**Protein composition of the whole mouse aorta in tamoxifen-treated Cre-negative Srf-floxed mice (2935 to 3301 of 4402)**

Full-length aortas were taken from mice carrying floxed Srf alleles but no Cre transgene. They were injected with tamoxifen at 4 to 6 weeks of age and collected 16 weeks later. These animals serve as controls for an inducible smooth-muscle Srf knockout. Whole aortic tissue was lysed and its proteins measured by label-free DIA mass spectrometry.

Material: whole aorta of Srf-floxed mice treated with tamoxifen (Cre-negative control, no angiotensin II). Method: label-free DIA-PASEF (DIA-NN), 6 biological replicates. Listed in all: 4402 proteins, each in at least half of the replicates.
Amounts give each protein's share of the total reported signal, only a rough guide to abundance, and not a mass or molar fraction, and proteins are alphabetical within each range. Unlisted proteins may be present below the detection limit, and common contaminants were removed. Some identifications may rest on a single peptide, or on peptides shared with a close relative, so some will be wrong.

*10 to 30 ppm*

| symbol | protein name |
| --- | --- |
| Aaas | Aladin |
| Aamdc | Mth938 domain-containing protein |
| Abca8b | ABC-type organic anion transporter ABCA8B |
| Abcb10 | ATP-binding cassette sub-family B member 10, mitochondrial |
| Abcd3 | ATP-binding cassette sub-family D member 3 |
| Abhd11 | sn-1-specific diacylglycerol lipase ABHD11 |
| Acad10 | Acyl-CoA dehydrogenase family member 10 |
| Acsf2 | Medium-chain acyl-CoA ligase ACSF2, mitochondrial |
| Acsf3 | Malonate--CoA ligase ACSF3, mitochondrial |
| Acy1 | Aminoacylase-1 |
| Adam9 | Disintegrin and metalloproteinase domain-containing protein 9 |
| Adamtsl3 | ADAMTS-like 3 |
| Adgrl2 | Adhesion G protein-coupled receptor L2 |
| Adprh | ADP-ribosylhydrolase ARH1 |
| Adss1 | Adenylosuccinate synthetase isozyme 1 |
| Afap1 | Actin filament-associated protein 1 |
| Aifm2 | Ferroptosis suppressor protein 1 |
| Akap13 | A-kinase anchor protein 13 |
| Akt2 | RAC-beta serine/threonine-protein kinase |
| Alpl | Alkaline phosphatase, tissue-nonspecific isozyme |
| Ampd3 | AMP deaminase 3 |
| Anapc1 | Anaphase-promoting complex subunit 1 |
| Anapc5 | Anaphase-promoting complex subunit 5 |
| Ankrd13a | Ankyrin repeat domain-containing protein 13A |
| Aox1 | Aldehyde oxidase 1 |
| Apof | Apolipoprotein F |
| Arfgef2 | Brefeldin A-inhibited guanine nucleotide-exchange protein 2 |
| As3mt | Arsenite methyltransferase |
| Atg3 | Ubiquitin-like-conjugating enzyme ATG3 |
| Atp1a4 | Sodium/potassium-transporting ATPase subunit alpha-4 |
| B3glct | Beta-1,3-glucosyltransferase |
| Bax | Apoptosis regulator BAX |
| Bckdhb | 2-oxoisovalerate dehydrogenase subunit beta, mitochondrial |
| Bcor | BCL-6 corepressor |
| Bmp2k | BMP-2-inducible protein kinase |
| Bnip1 | Vesicle transport protein SEC20 |
| Brcc3 | Lys-63-specific deubiquitinase BRCC36 |
| Btbd2 | Isoform of E9PUS2, BTB (POZ) domain-containing 2 |
| Btf3 | Transcription factor BTF3 |
| Bud31 | Protein BUD31 homolog |
| C1qa | Complement C1q subcomponent subunit A |
| C9 | Complement component C9 |
| Calcrl | Calcitonin gene-related peptide type 1 receptor |
| Camkk1 | Calcium/calmodulin-dependent protein kinase kinase 1 |
| Camsap1 | Calmodulin-regulated spectrin-associated protein 1 |
| Cand2 | Cullin-associated NEDD8-dissociated protein 2 |
| Caskin2 | Caskin-2 |
| Casp6 | Caspase-6 |
| Cblb | E3 ubiquitin-protein ligase CBL-B |
| Ccar1 | Cell division cycle and apoptosis regulator protein 1 |
| Ccdc43 | Coiled-coil domain-containing protein 43 |
| Ccdc93 | Coiled-coil domain-containing protein 93 |
| Ccz1 | Vacuolar fusion protein CCZ1 homolog |
| Cd151 | CD151 antigen |
| Cd248 | Endosialin |
| Cd302 | CD302 antigen |
| Cd47 | Leukocyte surface antigen CD47 |
| Cd81 | CD81 antigen |
| Cdh23 | Cadherin-23 |
| Cdk5rap3 | CDK5 regulatory subunit-associated protein 3 |
| Cdk6 | Cyclin-dependent kinase 6 |
| Cds2 | Phosphatidate cytidylyltransferase 2 |
| Ces1c | Carboxylesterase 1C |
| Cfap157 | Cilia- and flagella-associated protein 157 |
| Cfap36 | Cilia- and flagella-associated protein 36 |
| Cfp | Properdin |
| Cisd3 | CDGSH iron-sulfur domain-containing protein 3, mitochondrial |
| Ckm | Creatine kinase M-type |
| Clock/Npas2 | Circadian locomoter output cycles protein kaput |
| Coch | Cochlin |
| Cog2 | Conserved oligomeric Golgi complex subunit 2 |
| Cog8 | Conserved oligomeric Golgi complex subunit 8 |
| Col19a1 | Collagen alpha-1(XIX) chain |
| Commd5 | COMM domain-containing protein 5 |
| Cops3 | COP9 signalosome complex subunit 3 |
| Coq5 | 2-methoxy-6-polyprenyl-1,4-benzoquinol methylase, mitochondrial |
| Cotl1 | Coactosin-like protein |
| Cox4i2 | Cytochrome c oxidase subunit 4 isoform 2, mitochondrial |
| Cox6a1 | Cytochrome c oxidase subunit 6A1, mitochondrial |
| Cpsf1 | Cleavage and polyadenylation specificity factor subunit 1 |
| Cpsf3 | Cleavage and polyadenylation specificity factor subunit 3 |
| Cpsf7 | Cleavage and polyadenylation specificity factor subunit 7 |
| Cryzl2 | Quinone oxidoreductase-like protein 2 |
| Csf1r | Macrophage colony-stimulating factor 1 receptor |
| Csnk1d | Casein kinase I isoform delta |
| Cstf2t | Cleavage stimulation factor subunit 2 tau variant |
| Ctbp2 | C-terminal-binding protein 2 |
| Ctcf | Transcriptional repressor CTCF |
| Ctdsp1 | Carboxy-terminal domain RNA polymerase II polypeptide A small phosphatase 1 |
| Ctif | CBP80/20-dependent translation initiation factor |
| Ctnna3 | Catenin alpha-3 |
| Dcp1b | mRNA-decapping enzyme 1B |
| Dctn4 | Dynactin subunit 4 |
| Dcun1d1 | DCN1-like protein 1 |
| Dennd4c | DENN domain-containing protein 4C |
| Dhrs11 | Dehydrogenase/reductase SDR family member 11 |
| Dmxl1 | DmX-like protein 1 |
| Dnaaf10 | Dynein axonemal assembly factor 10 |
| Dnajc3 | DnaJ homolog subfamily C member 3 |
| Dnajc5 | DnaJ homolog subfamily C member 5 |
| Dock11 | Dedicator of cytokinesis protein 11 |
| Dusp23 | Dual specificity protein phosphatase 23 |
| Dut | Deoxyuridine 5'-triphosphate nucleotidohydrolase |
| Dvl3 | Segment polarity protein dishevelled homolog DVL-3 |
| Eeig2 | EEIG family member 2 |
| Eif2b3 | Eukaryotic translation initiation factor 2B, subunit 3 |
| Eif3k | Eukaryotic translation initiation factor 3 subunit K |
| Eif4ebp1 | Eukaryotic translation initiation factor 4E-binding protein 1 |
| Elp2 | Elongator complex protein 2 |
| Elp3 | Elongator complex protein 3 |
| Elp4 | Elongator complex protein 4 |
| Eml3 | Echinoderm microtubule-associated protein-like 3 |
| Eogt | EGF domain-specific O-linked N-acetylglucosamine transferase |
| Epb42 | Protein 4.2 |
| Eppk1 | Epiplakin |
| Eps15 | Epidermal growth factor receptor substrate 15 |
| Erbin | Erbin |
| Exoc6b | Exocyst complex component 6B |
| Exosc4 | Exosome complex component RRP41 |
| Ezr | Ezrin |
| F12 | Coagulation factor XII |
| F13b | Coagulation factor XIII B chain |
| Faf2 | FAS-associated factor 2 |
| Fam50a | Protein FAM50A |
| Fbxl20 | F-box/LRR-repeat protein 20 |
| Fbxo22 | F-box only protein 22 |
| Fhip1b | FHF complex subunit HOOK-interacting protein 1B |
| Fhod1 | FH1/FH2 domain-containing protein 1 |
| Fibin | Fin bud initiation factor homolog |
| Fibp | Acidic fibroblast growth factor intracellular-binding protein |
| Fkbp5 | Peptidyl-prolyl cis-trans isomerase FKBP5 |
| Folh1 | Glutamate carboxypeptidase 2 |
| Folr2 | Folate receptor beta |
| Fzd2 | Frizzled-2 |
| Gabarapl2 | Gamma-aminobutyric acid receptor-associated protein-like 2 |
| Gatd1 | Glutamine amidotransferase-like class 1 domain-containing protein 1 |
| Gde1 | Glycerophosphodiester phosphodiesterase 1 |
| Gimap4 | GTPase IMAP family member 4 |
| Git1 | ARF GTPase-activating protein GIT1 |
| Glb1 | Beta-galactosidase |
| Glrx5 | Glutaredoxin-related protein 5, mitochondrial |
| Gltp | Glycolipid transfer protein |
| Glyr1 | Cytokine-like nuclear factor N-PAC |
| Gmpr | GMP reductase 1 |
| Gnpda1 | Glucosamine-6-phosphate deaminase 1 |
| Golga2 | Golgin subfamily A member 2 |
| Gphn | Gephyrin |
| Gpsm1 | G-protein-signaling modulator 1 |
| Gripap1 | GRIP1-associated protein 1 |
| Gsta4 | Glutathione S-transferase A4 |
| Gstm4 | Glutathione S-transferase Mu 4 |
| H2-K1 | H-2 class I histocompatibility antigen, K-B alpha chain |
| Hdac2 | Histone deacetylase 2 |
| Heg1 | Protein HEG homolog 1 |
| Hemk2 | Methyltransferase HEMK2 |
| Hexim1 | Protein HEXIM1 |
| Hgsnat | Heparan-alpha-glucosaminide N-acetyltransferase |
| Hint3 | Adenosine 5'-monophosphoramidase HINT3 |
| Hmgcl | Hydroxymethylglutaryl-CoA lyase, mitochondrial |
| Hnrnpa0 | Heterogeneous nuclear ribonucleoprotein A0 |
| Hscb | Isoform of Q8K3A0, Iron-sulfur cluster co-chaperone protein HscB |
| Ifitm3 | Interferon-induced transmembrane protein 3 |
| Ints4 | Integrator complex subunit 4 |
| Ipo4 | Importin-4 |
| Ipo9 | Importin-9 |
| Irak4 | Interleukin-1 receptor-associated kinase 4 |
| Irf2bpl | Probable E3 ubiquitin-protein ligase IRF2BPL |
| Irgm1 | Immunity-related GTPase family M protein 1 |
| Itga6 | Integrin alpha-6 |
| Itm2b | Integral membrane protein 2B |
| Itpkb | Kinase |
| Jpt2 | Jupiter microtubule associated homolog 2 |
| Kbtbd3 | Kelch repeat and BTB domain-containing protein 3 |
| Khdrbs1 | KH domain-containing, RNA-binding, signal transduction-associated protein 1 |
| Khdrbs3 | KH domain-containing, RNA-binding, signal transduction-associated protein 3 |
| Kif3a | Kinesin-like protein KIF3A |
| Kirrel1 | Kin of IRRE-like protein 1 |
| Kpna4 | Importin subunit alpha-3 |
| L2hgdh | L-2-hydroxyglutarate dehydrogenase, mitochondrial |
| Lancl2 | LanC-like protein 2 |
| Larp1 | La-related protein 1 |
| Lgmn | Legumain |
| Llgl1 | Lethal(2) giant larvae protein homolog 1 |
| Lman2l | VIP36-like protein |
| Lmbrd2 | G-protein coupled receptor-associated protein LMBRD2 |
| Lrch1 | Leucine-rich repeat and calponin homology domain-containing protein 1 |
| Lsm1 | U6 snRNA-associated Sm-like protein LSm1 |
| Lzic | Protein LZIC |
| Mad2l1 | Mitotic spindle assembly checkpoint protein MAD2A |
| Maged1 | Melanoma-associated antigen D1 |
| Magoh/Magohb | Protein mago nashi homolog |
| Man2b1 | Lysosomal alpha-mannosidase |
| Map3k6 | Mitogen-activated protein kinase kinase kinase 6 |
| Map7d1 | MAP7 domain-containing protein 1 |
| Mapre3 | Isoform of Q6PER3, Microtubule-associated protein RP/EB family member 3 |
| Mcu | Calcium uniporter protein, mitochondrial |
| Mfn2 | Mitofusin-2 |
| Mgat1 | Alpha-1,3-mannosyl-glycoprotein 2-beta-N-acetylglucosaminyltransferase |
| Mia3 | Transport and Golgi organization protein 1 homolog |
| Mical3 | [F-actin]-monooxygenase MICAL3 |
| Mios | GATOR2 complex protein MIOS |
| Mix23 | Protein MIX23 |
| Mlkl | Mixed lineage kinase domain-like protein |
| Mmrn1 | Multimerin-1 |
| Mrpl12 | Large ribosomal subunit protein bL12m |
| Mtmr3 | Phosphatidylinositol-3,5-bisphosphate 3-phosphatase MTMR3 |
| Mtx2 | Metaxin-2 |
| Myo9b | Unconventional myosin-IXb |
| Naa16 | N-alpha-acetyltransferase 16, NatA auxiliary subunit |
| Nans | N-acetylneuraminate-9-phosphate synthase |
| Nap1l4 | Nucleosome assembly protein 1-like 4 |
| Napepld | N-acyl-phosphatidylethanolamine-hydrolyzing phospholipase D |
| Naprt | Nicotinate phosphoribosyltransferase |
| Ncbp2 | Nuclear cap-binding protein subunit 2 |
| Ncln | BOS complex subunit NCLN |
| Ndufaf1 | Complex I intermediate-associated protein 30, mitochondrial |
| Ndufaf2 | NADH dehydrogenase [ubiquinone] 1 alpha subcomplex assembly factor 2 |
| Nfkb1 | Nuclear factor NF-kappa-B p105 subunit |
| Nisch | Nischarin |
| Nln | Neurolysin, mitochondrial |
| Notch2 | Neurogenic locus notch homolog protein 2 |
| Nrbp1 | Nuclear receptor-binding protein |
| Nt5e | 5'-nucleotidase |
| Ntf3 | Neurotrophin-3 |
| Nup107 | Nuclear pore complex protein Nup107 |
| Nup133 | Nuclear pore complex protein Nup133 |
| Nup88 | Nuclear pore complex protein Nup88 |
| Nxn | Nucleoredoxin |
| Ormdl2 | ORM1-like protein 2 |
| Osbpl1a | Oxysterol-binding protein-related protein 1 |
| P2rx4 | P2X purinoceptor 4 |
| Pabpn1 | Polyadenylate-binding protein 2 |
| Paip1 | Polyadenylate-binding protein-interacting protein 1 |
| Paox | Peroxisomal N(1)-acetyl-spermine/spermidine oxidase |
| Pard3b | Partitioning defective 3 homolog B |
| Parp4 | Protein mono-ADP-ribosyltransferase PARP4 |
| Pcolce2 | Procollagen C-endopeptidase enhancer 2 |
| Pdhx | Pyruvate dehydrogenase protein X component, mitochondrial |
| Pdp2 | [Pyruvate dehydrogenase [acetyl-transferring]]-phosphatase 2, mitochondrial |
| Pepd | Xaa-Pro dipeptidase |
| Pggt1b | Geranylgeranyl transferase type-1 subunit beta |
| Phactr4 | Phosphatase and actin regulator 4 |
| Phc2 | Polyhomeotic-like protein 2 |
| Pithd1 | PITH domain-containing protein 1 |
| Pitpnm1 | Membrane-associated phosphatidylinositol transfer protein 1 |
| Pld3 | 5'-3' exonuclease PLD3 |
| Plekhg3 | Pleckstrin homology domain-containing family G member 3 |
| Plp2 | Proteolipid protein 2 |
| Pnpt1 | Polyribonucleotide nucleotidyltransferase 1, mitochondrial |
| Poldip3 | Polymerase delta-interacting protein 3 |
| Polr2h | DNA-directed RNA polymerases I, II, and III subunit RPABC3 |
| Polr2m | Isoform of Q6P6I6, DNA-directed RNA polymerase II subunit GRINL1A |
| Pomk | Protein O-mannose kinase |
| Ppig | Peptidyl-prolyl cis-trans isomerase G |
| Ppp2r5e | Serine/threonine-protein phosphatase 2A 56 kDa regulatory subunit epsilon isoform |
| Prcp | Lysosomal Pro-X carboxypeptidase |
| Prg2 | Bone marrow proteoglycan |
| Prkag2 | 5'-AMP-activated protein kinase subunit gamma-2 |
| Prkd2 | Serine/threonine-protein kinase D2 |
| Prpf31 | U4/U6 small nuclear ribonucleoprotein Prp31 |
| Prpf38b | Pre-mRNA-splicing factor 38B |
| Prpf4 | U4/U6 small nuclear ribonucleoprotein Prp4 |
| Prpf40a | Pre-mRNA-processing factor 40 homolog A |
| Psmg4 | Proteasome assembly chaperone 4 |
| Ptpn1 | Tyrosine-protein phosphatase non-receptor type 1 |
| Ptprg | Receptor-type tyrosine-protein phosphatase gamma |
| Ptprs | Receptor-type tyrosine-protein phosphatase S |
| Pts | 6-pyruvoyl tetrahydrobiopterin synthase |
| Qsox2 | Sulfhydryl oxidase 2 |
| Rab13 | Ras-related protein Rab-13 |
| Rab1a | Ras-related protein Rab-1A |
| Rabgef1 | Rab5 GDP/GTP exchange factor |
| Rae1 | mRNA export factor |
| Rdh12 | Retinol dehydrogenase 12 |
| Rexo2 | Oligoribonuclease, mitochondrial |
| Rmnd5a | E3 ubiquitin-protein ligase RMND5A |
| Rnf114 | E3 ubiquitin-protein ligase RNF114 |
| Rnmt | mRNA cap guanine-N(7) methyltransferase |
| Rpa2 | Replication protein A 32 kDa subunit |
| Rrm2b | Ribonucleoside-diphosphate reductase subunit M2 B |
| Rwdd1 | RWD domain-containing protein 1 |
| S100a10 | Protein S100-A10 |
| Samd4a | Protein Smaug homolog 1 |
| Sap18 | Histone deacetylase complex subunit SAP18 |
| Saraf | Store-operated calcium entry-associated regulatory factor |
| Sart1 | U4/U6.U5 tri-snRNP-associated protein 1 |
| Scamp1 | Secretory carrier-associated membrane protein 1 |
| Scfd1 | Sec1 family domain-containing protein 1 |
| Scly | Selenocysteine lyase |
| Scrib | Protein scribble homolog |
| Sdhd | Succinate dehydrogenase [ubiquinone] cytochrome b small subunit, mitochondrial |
| Sec11c | Signal peptidase complex catalytic subunit SEC11C |
| Sec62 | Translocation protein SEC62 |
| Seh1l | Nucleoporin SEH1 |
| Selenot | Thioredoxin reductase-like selenoprotein T |
| Sema3f | Semaphorin-3F |
| Septin6 | Septin-6 |
| Sf3b4 | Splicing factor 3B subunit 4 |
| Sgsh | Heparan N-sulfatase |
| Sh3bgrl3 | SH3 domain-binding glutamic acid-rich-like protein 3 |
| Sh3d19 | SH3 domain-containing protein 19 |
| Sh3gl1 | Endophilin-A2 |
| Shc1 | SHC-transforming protein 1 |
| Sin3a | Paired amphipathic helix protein Sin3a |
| Slc30a9 | Proton-coupled zinc antiporter SLC30A9, mitochondrial |
| Slc9a1 | Sodium/hydrogen exchanger 1 |
| Smad4 | Mothers against decapentaplegic homolog 4 |
| Smap1 | Stromal membrane-associated protein 1 |
| Snx17 | Sorting nexin-17 |
| Sorcs2 | VPS10 domain-containing receptor SorCS2 |
| Spag8 | Sperm-associated antigen 8 |
| Spats2l | SPATS2-like protein |
| Spryd4 | SPRY domain-containing protein 4 |
| Spryd7 | SPRY domain-containing protein 7 |
| Srgap2 | SLIT-ROBO Rho GTPase-activating protein 2 |
| Srp68 | Signal recognition particle subunit SRP68 |
| Srprb | Signal recognition particle receptor subunit beta |
| Stk38 | Serine/threonine-protein kinase 38 |
| Strip1 | Striatin-interacting protein 1 |
| Sult1a1 | Sulfotransferase 1A1 |
| Taok1 | Serine/threonine-protein kinase TAO1 |
| Tbc1d8b | TBC1 domain family member 8B |
| Tbc1d9b | TBC1 domain family member 9B |
| Tbl2 | Transducin beta-like protein 2 |
| Tfam | Transcription factor A, mitochondrial |
| Thoc2 | THO complex subunit 2 |
| Thumpd1 | THUMP domain-containing protein 1 |
| Tm9sf1 | Transmembrane 9 superfamily member 1 |
| Tmbim6 | Bax inhibitor 1 |
| Tmed4 | Transmembrane emp24 domain-containing protein 4 |
| Tmed8 | Protein TMED8 |
| Tmem120a | Transmembrane protein 120A |
| Tmem53 | Transmembrane protein 53 |
| Tmem63a | Mechanosensitive cation channel TMEM63A |
| Tmx4 | Thioredoxin-related transmembrane protein 4 |
| Tollip | Toll-interacting protein |
| Top1 | DNA topoisomerase 1 |
| Tpsb2 | Tryptase beta-2 |
| Trappc6b | Trafficking protein particle complex subunit 6B |
| Trappc9 | Trafficking protein particle complex subunit 9 |
| Triap1 | TP53-regulated inhibitor of apoptosis 1 |
| Trip12 | E3 ubiquitin-protein ligase TRIP12 |
| Trrap | Isoform of Q80YV3, Transformation/transcription domain-associated protein |
| Tspan9 | Tetraspanin-9 |
| Ttc39b | Tetratricopeptide repeat protein 39B |
| Tubb4a | Tubulin beta-4A chain |
| Tubg1 | Tubulin gamma-1 chain |
| Tulp3 | Tubby-related protein 3 |
| Txnrd2 | Thioredoxin reductase 2, mitochondrial |
| Uba5 | Ubiquitin-like modifier-activating enzyme 5 |
| Ube2k | Ubiquitin-conjugating enzyme E2 K |
| Ube2q1 | Ubiquitin-conjugating enzyme E2 Q1 |
| Ube2v1 | Ubiquitin-conjugating enzyme E2 variant 1 |
| Ube2z | Ubiquitin-conjugating enzyme E2 Z |
| Ucp1 | Mitochondrial brown fat uncoupling protein 1 |
| Umps | Uridine 5'-monophosphate synthase |
| Unc5d | Netrin receptor UNC5D |
| Vcpip1 | Deubiquitinating protein VCPIP1 |
| Vps11 | Vacuolar protein sorting-associated protein 11 homolog |
| Vps28 | Vacuolar protein sorting-associated protein 28 homolog |
| Vps35l | VPS35 endosomal protein-sorting factor-like |
| Vps37c | Vacuolar protein sorting-associated protein 37C |
| Vta1 | Vacuolar protein sorting-associated protein VTA1 homolog |
| Washc4 | WASH complex subunit 4 |
| Wdr91 | WD repeat-containing protein 91 |
| Zc3hav1 | Zinc finger CCCH-type antiviral protein 1 |
| Zc3hc1 | Zinc finger C3HC-type protein 1 |